# Proteome of aerial gynophores (pegs) of field-grown peanut, Arachis hypogaea cultivar Huayu 25 (1 to 259 of 5699)

Peanut flowers above ground, and after fertilization a stalk-like gynophore, or peg, elongates downward and pushes the developing ovary into the soil, where the pod then forms. This trait is called geocarpy. These pegs were collected from field-grown plants while still in the air, before soil penetration, and their whole-tissue protein was extracted and analysed.

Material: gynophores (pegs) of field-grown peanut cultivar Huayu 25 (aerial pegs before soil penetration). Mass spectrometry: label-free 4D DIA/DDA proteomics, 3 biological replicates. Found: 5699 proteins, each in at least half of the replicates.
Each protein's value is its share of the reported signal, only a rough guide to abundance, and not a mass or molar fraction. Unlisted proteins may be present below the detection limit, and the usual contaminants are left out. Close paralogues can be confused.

- Lipoxygenase (Ahy_A09g045482): 36000 ppm
- Catalase (Ahy_A08g037744): 25000 ppm
- 5-methyltetrahydropteroyltriglutamate--homocysteine S-methyltransferase (Ahy_A06g029153): 20000 ppm
- Lipoxygenase (Ahy_A09g045487): 17000 ppm
- Elongation factor 1-alpha (Ahy_A09g041498): 14000 ppm
- Glyceraldehyde-3-phosphate dehydrogenase (Ahy_A03g014022): 13000 ppm
- Adenosylhomocysteinase (Ahy_B03g061767): 10000 ppm
- Fructose-bisphosphate aldolase (Ahy_A07g032979): 10000 ppm
- Agglutinin (Ahy_B09g099017): 9600 ppm
- Vicianin hydrolase (Fragment)(predicted) (Ahy_B08g091286): 8200 ppm
- ATP synthase subunit beta (Ahy_A09g042123): 8000 ppm
- 14_3_3 domain-containing protein (Ahy_A07g033487): 7800 ppm
- Phosphoglycerate kinase (Ahy_B08g090732): 6900 ppm
- PfkB domain-containing protein (Ahy_A08g039047): 6600 ppm
- Ribulose bisphosphate carboxylase large chain (Ahy_B02g059664): 6300 ppm
- Sucrose synthase (Ahy_A01g001757): 6200 ppm
- Actin-7(predicted) (Ahy_A10g048551): 5800 ppm
- L-ascorbate peroxidase (Ahy_A03g016822): 5700 ppm
- Galactose-binding lectin(predicted) (Ahy_A09g041435): 5500 ppm
- Annexin (Ahy_A07g035392): 5300 ppm
- Lipoxygenase (Ahy_B09g095845): 5100 ppm
- ATP synthase subunit alpha (Ahy_A02g007714): 5000 ppm
- S-adenosylmethionine synthase (Ahy_B06g080772): 4600 ppm
- Malate dehydrogenase (Ahy_A03g014799): 4600 ppm
- Lectin_legB domain-containing protein (Ahy_B09g098661): 4300 ppm
- Lectin_legB domain-containing protein (Ahy_A09g041438): 4300 ppm
- Bet_v_1 domain-containing protein (Ahy_A08g040421): 4000 ppm
- Protein disulfide-isomerase (Ahy_A07g033739): 4000 ppm
- Malate dehydrogenase (Ahy_B09g097821): 3900 ppm
- Glutamine synthetase (Ahy_B05g075516): 3800 ppm
- Serine hydroxymethyltransferase (Ahy_B03g061764): 3800 ppm
- Peptidyl-prolyl cis-trans isomerase (Ahy_A03g016268): 3800 ppm
- Phosphopyruvate hydratase (Ahy_B06g082926): 3700 ppm
- Sucrose synthase (Ahy_A03g013646): 3700 ppm
- Heat shock cognate 70 kDa protein isoform A(predicted) (Ahy_B06g081994): 3600 ppm
- Phospholipase D (Ahy_A07g037387): 3600 ppm
- ADP,ATP carrier protein 3, mitochondrial(predicted) (Ahy_B08g093459): 3600 ppm
- UDP-glucuronic acid decarboxylase(predicted) (Ahy_A03g016763): 3500 ppm
- V-ATPase 69 kDa subunit (Ahy_A04g021649): 3400 ppm
- EF1_GNE domain-containing protein (Ahy_B09g095099): 3300 ppm
- Glutathione transferase (Ahy_B10g101457): 3300 ppm
- TauD domain-containing protein (Ahy_B08g094426): 3300 ppm
- Triosephosphate isomerase, cytosolic(predicted) (Ahy_B08g094191): 3300 ppm
- Bet_v_1 domain-containing protein (Ahy_B04g070188): 3200 ppm
- Phosphoglucomutase (alpha-D-glucose-1,6-bisphosphate-dependent) (Ahy_A05g022320): 3200 ppm
- Phosphoglycerate mutase (2,3-diphosphoglycerate-independent) (Ahy_A04g018609): 3200 ppm
- Lectin_legB domain-containing protein (Ahy_A09g041451): 3100 ppm
- UDP-glucose 6-dehydrogenase (Ahy_A04g017558): 3000 ppm
- Ribulose bisphosphate carboxylase small chain (Ahy_A10g047269): 2900 ppm
- Lectin_legB domain-containing protein (Ahy_A09g041436): 2900 ppm
- Histone H4 (Ahy_A01g001514): 2800 ppm
- probable mitochondrial-processing peptidase subunit beta, mitochondrial(predicted) (Ahy_A07g036377): 2700 ppm
- Glutelin type-A 2 isoform A(predicted) (Ahy_A03g010686): 2700 ppm
- UTP--glucose-1-phosphate uridylyltransferase (Ahy_A03g011249): 2700 ppm
- 60S ribosomal protein L9(predicted) (Ahy_A04g020925): 2700 ppm
- Miraculin(predicted) (Ahy_B05g074348): 2700 ppm
- Lectin_legB domain-containing protein (Ahy_B09g098946): 2600 ppm
- Luminal binding protein(predicted) (Ahy_A03g013306): 2600 ppm
- Transketolase (Ahy_A02g006335): 2500 ppm
- Chlorophyll a-b binding protein, chloroplastic (Ahy_B05g073817): 2500 ppm
- Glutathione S-transferase (Ahy_B09g099553): 2500 ppm
- Alanine--tRNA ligase (Ahy_A03g016492): 2500 ppm
- Formate dehydrogenase, mitochondrial (Ahy_A05g022553): 2500 ppm
- O-methyltransferase(predicted) (Ahy_B08g093550): 2400 ppm
- ruBisCO large subunit-binding protein subunit beta, chloroplastic(predicted) (Ahy_A07g036963): 2400 ppm
- Aconitate hydratase(predicted) (Ahy_A08g039624): 2400 ppm
- FCP1 homology domain-containing protein (Ahy_A07g031238): 2400 ppm
- Mitochrondrial voltage-dependent anion-selective channel(predicted) (Ahy_A04g017726): 2300 ppm
- Nucleoside diphosphate kinase (Ahy_A09g045992): 2300 ppm
- Phosphoglycerate kinase (Ahy_B08g090730): 2300 ppm
- Aldedh domain-containing protein (Ahy_A03g011066): 2200 ppm
- J domain-containing protein (Ahy_A06g027099): 2200 ppm
- Pyr_redox_2 domain-containing protein (Ahy_A02g005596): 2200 ppm
- HATPase_c domain-containing protein (Ahy_B01g052015): 2200 ppm
- Glutaredoxin-dependent peroxiredoxin (Ahy_B05g074802): 2100 ppm
- 6-phosphogluconate dehydrogenase, decarboxylating (Ahy_A04g017421): 2100 ppm
- 40S ribosomal protein SA (Ahy_A02g009213): 2100 ppm
- ruBisCO large subunit-binding protein subunit alpha(predicted) (Ahy_A03g016918): 2100 ppm
- C2 NT-type domain-containing protein (Ahy_A03g010753): 2000 ppm
- WD_REPEATS_REGION domain-containing protein (Ahy_B05g075272): 2000 ppm
- Malate dehydrogenase (Ahy_B01g056877): 2000 ppm
- Chlorophyll a-b binding protein, chloroplastic (Ahy_B05g074170): 2000 ppm
- Xyloglucan endotransglucosylase/hydrolase (Ahy_A06g029373): 2000 ppm
- Isocitrate dehydrogenase (Ahy_A07g032256): 2000 ppm
- Succinate--CoA ligase (Ahy_B02g058726): 1900 ppm
- Tyrosinase_Cu-bd domain-containing protein (Ahy_A03g011642): 1900 ppm
- Glyceraldehyde-3-phosphate dehydrogenase (Ahy_A10g050542): 1900 ppm
- PPC domain-containing protein (Ahy_B04g073551): 1900 ppm
- Clathrin heavy chain (Ahy_B07g088015): 1900 ppm
- Epimerase domain-containing protein (Ahy_B01g051712): 1900 ppm
- Malic enzyme (Ahy_A05g023259): 1800 ppm
- Stromal 70 kDa heat shock-related protein, chloroplastic(predicted) (Ahy_B04g069270): 1800 ppm
- Lectin_legB domain-containing protein (Ahy_A07g036498): 1800 ppm
- Eukaryotic initiation factor 4A-15(predicted) (Ahy_A07g036260): 1700 ppm
- subtilisin-like protease SBT1.7(predicted) (Ahy_B01g053003): 1700 ppm
- ATP synthase gamma chain, chloroplastic(predicted) (Ahy_B04g069449): 1700 ppm
- LRRNT_2 domain-containing protein (Ahy_A06g026677): 1700 ppm
- Translationally controlled tumor-like protein (Ahy_A09g044725): 1700 ppm
- Fructose-bisphosphate aldolase (Ahy_A03g016351): 1600 ppm
- Chaperonin CPN60-2 (Ahy_B09g098392): 1600 ppm
- Kunitz-type trypsin inhibitor-like 2 protein (Fragment)(predicted) (Ahy_B05g074262): 1600 ppm
- Heat shock 70 kDa protein, mitochondrial(predicted) (Ahy_A10g050889): 1600 ppm
- Lactoylglutathione lyase (Ahy_A04g021207): 1600 ppm
- KH type-2 domain-containing protein (Ahy_A03g013881): 1600 ppm
- Fructose-bisphosphate aldolase (Ahy_B06g083092): 1600 ppm
- Late embryogenesis abundant protein Lea14-A isoform B(predicted) (Ahy_A07g031510): 1600 ppm
- EF1_GNE domain-containing protein (Ahy_B03g068326): 1600 ppm
- Lectin (Ahy_B09g098987): 1600 ppm
- ADP-ribosylation factor isoform X1(predicted) (Ahy_B09g096084): 1600 ppm
- 40S ribosomal protein S14(predicted) (Ahy_A03g010432): 1500 ppm
- Guanosine nucleotide diphosphate dissociation inhibitor (Ahy_A03g010704): 1500 ppm
- Integrase catalytic domain-containing protein(predicted) (Ahy_B08g091074): 1500 ppm
- Pectinesterase (Ahy_A05g025042): 1500 ppm
- Annexin (Ahy_A08g040605): 1500 ppm
- Adenine nucleotide translocator(predicted) (Ahy_B08g091168): 1500 ppm
- Aminopeptidase (Ahy_A07g033251): 1500 ppm
- Heat shock cognate 70 kDa protein(predicted) (Ahy_A04g017187): 1400 ppm
- Methenyltetrahydrofolate cyclohydrolase (Ahy_B06g080530): 1400 ppm
- Caffeic acid O-methyltransferase(predicted) (Ahy_B10g103926): 1400 ppm
- Proteasome subunit alpha type (Ahy_A01g004655): 1400 ppm
- Germin-like protein (Ahy_A09g045604): 1400 ppm
- triosephosphate isomerase, chloroplastic(predicted) (Ahy_B06g082725): 1400 ppm
- 40S ribosomal protein S4 (Ahy_A07g031815): 1400 ppm
- Tr-type G domain-containing protein (Ahy_B09g095330): 1400 ppm
- Tyrosinase_Cu-bd domain-containing protein(predicted) (Ahy_B03g063269): 1400 ppm
- Vacuolar protein sorting-associated protein 45 isogeny(predicted) (Ahy_A08g038116): 1400 ppm
- dihydrolipoyl dehydrogenase, mitochondrial(predicted) (Ahy_B01g055422): 1400 ppm
- Photosystem II CP43 chlorophyll apoprotein (Fragment)(predicted) (Ahy_Scaffold5g107737): 1300 ppm
- H(+)-transporting two-sector ATPase (Ahy_B02g059665): 1300 ppm
- S-adenosylmethionine synthase(predicted) (Ahy_A01g000520): 1300 ppm
- Epimerase domain-containing protein (Ahy_B03g065406): 1300 ppm
- Xylose isomerase (Ahy_A03g013065): 1300 ppm
- NAD(P)H dehydrogenase (quinone) (Ahy_A05g022130): 1300 ppm
- Fructose-bisphosphate aldolase (Ahy_B09g099913): 1300 ppm
- actin-1(predicted) (Ahy_A05g023586): 1200 ppm
- Kunitz type trypsin inhibitor / Alpha-fucosidase(predicted) (Ahy_A05g023774): 1200 ppm
- UDP-arabinopyranose mutase (Ahy_A05g024137): 1200 ppm
- Epimerase domain-containing protein (Ahy_A06g027525): 1200 ppm
- RRM domain-containing protein (Ahy_A07g034016): 1200 ppm
- ATP synthase subunit alpha, chloroplastic(predicted) (Ahy_B03g064863): 1200 ppm
- Non-specific lipid-transfer protein (Ahy_B02g061483): 1200 ppm
- Chitinase (Ahy_A01g003887): 1200 ppm
- 60S ribosomal protein L7-4-like protein(predicted) (Ahy_A02g005521): 1200 ppm
- Calnexin(predicted) (Ahy_B03g063857): 1200 ppm
- CYTOSOL_AP domain-containing protein (Ahy_A01g001368): 1200 ppm
- Mitochondrial dicarboxylate/tricarboxylate transporter DTC isoform A(predicted) (Ahy_B03g061713): 1100 ppm
- Transketolase (Ahy_B09g099515): 1100 ppm
- Non-specific lipid-transfer protein (Ahy_B02g061484): 1100 ppm
- Superoxide dismutase (Ahy_B10g104164): 1100 ppm
- 14_3_3 domain-containing protein (Ahy_A08g039906): 1100 ppm
- ACB domain-containing protein (Ahy_Scaffold1g107324): 1100 ppm
- S5 DRBM domain-containing protein (Ahy_A03g010797): 1100 ppm
- H(+)-exporting diphosphatase (Ahy_B01g055295): 1100 ppm
- Acetohydroxy-acid reductoisomerase (Ahy_A03g015118): 1100 ppm
- Alpha-1,4 glucan phosphorylase (Ahy_A10g047551): 1100 ppm
- Inositol-3-phosphate synthase (Ahy_A03g011898): 1100 ppm
- ATP-synt_ab domain-containing protein (Ahy_B02g060230): 1100 ppm
- Transaldolase (Ahy_A04g017076): 1100 ppm
- AB hydrolase-1 domain-containing protein (Ahy_A09g044748): 1100 ppm
- PKS_ER domain-containing protein (Ahy_A06g029967): 1000 ppm
- Dihydrolipoyllysine-residue succinyltransferase (Ahy_A07g031272): 1000 ppm
- Assimilatory sulfite reductase (ferredoxin) (Ahy_B03g067018): 1000 ppm
- Enoyl-ACP reductase 1-2 (ENR1-2): 1000 ppm
- myosin-9 isoform X2(predicted) (Ahy_B03g067677): 1000 ppm
- Caffeoyl-CoA O-methyltransferase(predicted) (Ahy_B10g102043): 1000 ppm
- Glycine cleavage system P protein (Ahy_B06g085827): 1000 ppm
- Lectin_legB domain-containing protein (Ahy_B07g086341): 1000 ppm
- Kunitz trypsin inhibitor 4(predicted) (Ahy_A05g023619): 1000 ppm
- Isocitrate lyase (Ahy_A04g017068): 1000 ppm
- Proteasome subunit beta (Ahy_B03g065046): 1000 ppm
- Eukaryotic translation initiation factor 5A (Ahy_B01g056772): 990 ppm
- Bet_v_1 domain-containing protein (Ahy_B08g090263): 970 ppm
- VDAC1.2(predicted) (Ahy_A10g047731): 970 ppm
- Small subunit ribosomal protein S19e(predicted) (Ahy_A04g017240): 970 ppm
- Photosynthetic reaction centre, L/M(predicted) (Ahy_A03g010339): 970 ppm
- Stress-response A/B barrel domain-containing protein (Ahy_A08g039458): 970 ppm
- 60S acidic ribosomal protein P0 (Ahy_B06g085769): 970 ppm
- Ubiquitin (Ahy_B05g078363): 970 ppm
- PLAT domain-containing protein (Ahy_A10g050261): 960 ppm
- Aconitate hydratase (Ahy_B03g067131): 960 ppm
- Phosphoserine aminotransferase (Ahy_Scaffold1g107191): 950 ppm
- Fn3_like domain-containing protein (Ahy_A03g010535): 950 ppm
- Histone H2A (Ahy_B08g094173): 940 ppm
- Usp domain-containing protein (Ahy_A04g019444): 940 ppm
- Ribos_L4_asso_C domain-containing protein (Ahy_A06g025937): 940 ppm
- F-type H+-transporting ATPase oligomycin sensitivity conferral protein(predicted) (Ahy_A08g040357): 940 ppm
- Mitochondrial phosphate carrier protein 3, mitochondrial(predicted) (Ahy_B06g084556): 930 ppm
- Aminotran_1_2 domain-containing protein (Ahy_A02g005786): 930 ppm
- 40S ribosomal protein (Ahy_A09g041626): 920 ppm
- UDP-sugar pyrophosphorylase 1(predicted) (Ahy_A07g033815): 920 ppm
- Glutathione reductase (Ahy_A05g021745): 920 ppm
- Gamma carbonic anhydrase 1(predicted) (Ahy_B06g086132): 920 ppm
- 40S ribosomal protein S16(predicted) (Ahy_B03g062439): 920 ppm
- Bet_v_1 domain-containing protein (Ahy_B08g090255): 910 ppm
- Nucleoside diphosphate kinase (Ahy_B03g064435): 900 ppm
- Superoxide dismutase (Ahy_B06g081134): 900 ppm
- Trans-cinnamate 4-monooxygenase(predicted) (Ahy_B07g087320): 900 ppm
- V-type H+-transporting ATPase subunit E(predicted) (Ahy_A03g012779): 890 ppm
- Dolichyl-diphosphooligosaccharide--protein glycosyltransferase 48 kDa subunit (Ahy_B03g068147): 890 ppm
- Protein disulfide-isomerase (Ahy_B07g088217): 890 ppm
- TRASH domain-containing protein (Ahy_A02g005568): 880 ppm
- Protein REPRESSOR OF LRX1 1 isoform A(predicted) (Ahy_B08g092026): 880 ppm
- Photosystem I P700 chlorophyll a apoprotein A1 (Ahy_A08g038876): 870 ppm
- Peroxidase (Ahy_A04g020871): 870 ppm
- Plastocyanin (Ahy_A08g037709): 870 ppm
- Serine hydroxymethyltransferase (Ahy_Scaffold1g107467): 870 ppm
- Acetoacetyl-coenzyme A thiolase (ACAT): 870 ppm
- subtilisin-like protease SBT1.4(predicted) (Ahy_B09g095895): 850 ppm
- Peroxidase (Ahy_A04g020868): 850 ppm
- Citrulline--aspartate ligase (Ahy_B04g071220): 850 ppm
- Ribosomal_S10 domain-containing protein (Ahy_B02g058691): 840 ppm
- 14_3_3 domain-containing protein (Ahy_A08g038522): 830 ppm
- LRRNT_2 domain-containing protein (Ahy_A03g010486): 830 ppm
- Putative ATP synthase 24 kDa subunit, mitochondrial(predicted) (Ahy_B03g063526): 820 ppm
- Methylenetetrahydrofolate reductase (Ahy_A01g003736): 820 ppm
- Ribosomal protein(predicted) (Ahy_A02g007146): 820 ppm
- NAD(P)H dehydrogenase (quinone) (Ahy_A02g005799): 820 ppm
- Transket_pyr domain-containing protein (Ahy_A04g017206): 820 ppm
- Glyoxalase I (Ahy_A01g000788): 800 ppm
- Plastocyanin (Ahy_B07g088157): 800 ppm
- ATP synthase subunit gamma (Ahy_B10g105266): 800 ppm
- PROTEASOME_ALPHA_1 domain-containing protein (Ahy_A07g036828): 800 ppm
- Phosphoenolpyruvate carboxylase (Ahy_A03g014768): 800 ppm
- 60S ribosomal protein L17(predicted) (Ahy_A03g015020): 790 ppm
- Allene-oxide cyclase (Ahy_B10g105960): 790 ppm
- Aspartate aminotransferase (Ahy_B06g085641): 790 ppm
- Peroxidase (Ahy_A01g003432): 790 ppm
- 40S ribosomal protein (Ahy_A04g021312): 780 ppm
- Glyoxylate reductase(predicted) (Ahy_A09g046493): 780 ppm
- ATP synthase subunit d, mitochondrial (Ahy_A09g041504): 780 ppm
- PsbP domain-containing protein (Ahy_A07g031437): 760 ppm
- Heat shock a protein 4(predicted) (Ahy_A07g037359): 760 ppm
- 60S ribosomal protein L12(predicted) (Ahy_A08g039308): 760 ppm
- Amine oxidase (Ahy_A01g000871): 760 ppm
- Stem 28 kDa glycoprotein (Ahy_B09g095017): 750 ppm
- Dihydroxy-acid dehydratase, chloroplastic(predicted) (Ahy_A04g021271): 750 ppm
- Annexin (Ahy_B03g062254): 750 ppm
- Abhydrolase_3 domain-containing protein(predicted) (Ahy_A10g049904): 750 ppm
- V-type proton ATPase subunit D (Ahy_B09g094632): 750 ppm
- Elongation factor 1-gamma(predicted) (Ahy_A08g040962): 740 ppm
- Proteasome subunit beta (Ahy_A10g048019): 740 ppm
- Pectin acetylesterase (Ahy_A01g003776): 730 ppm
- PI-PLC X domain-containing protein At5g67130 family(predicted) (Ahy_B05g079574): 730 ppm
- Aldedh domain-containing protein (Ahy_A01g000052): 730 ppm
- Aldedh domain-containing protein (Ahy_A01g001790): 730 ppm
- NmrA domain-containing protein (Ahy_A07g034479): 720 ppm
- AAA domain-containing protein (Ahy_A07g034508): 710 ppm
- Aldedh domain-containing protein (Ahy_B03g065343): 710 ppm
- Succinate dehydrogenase [ubiquinone] flavoprotein subunit, mitochondrial (Ahy_Scaffold1g106774): 710 ppm
- ATPase_AAA_core domain-containing protein (Ahy_A02g007075): 710 ppm
- Benzyl alcohol O-benzoyltransferase (Fragment)(predicted) (Ahy_A09g044343): 710 ppm
- Adenosine kinase (Ahy_A02g005504): 710 ppm
- Ribosomal protein(predicted) (Ahy_B10g100608): 710 ppm
- Cytochrome c oxidase subunit 5b-2 (Ahy_A09g046626): 700 ppm
- 40S ribosomal protein SA (Ahy_A02g009192): 700 ppm
- RRM domain-containing protein (Ahy_A03g016531): 700 ppm
- NADH dehydrogenase [ubiquinone] iron-sulfur protein 1, mitochondrial (Fragment)(predicted) (Ahy_A03g011295): 690 ppm
- Photosynthetic reaction centre, L/M(predicted) (Ahy_A07g032143): 690 ppm
- Superoxide dismutase (Ahy_A03g016970): 680 ppm

Lipoxygenases stand out: three separate lipoxygenase entries rank among the top proteins, alongside catalase and methionine synthase. Several legume lectin-domain proteins, including agglutinin and a galactose-binding lectin, are also prominent. Both Rubisco chains are detected, which is consistent with the aerial peg being green tissue exposed to light.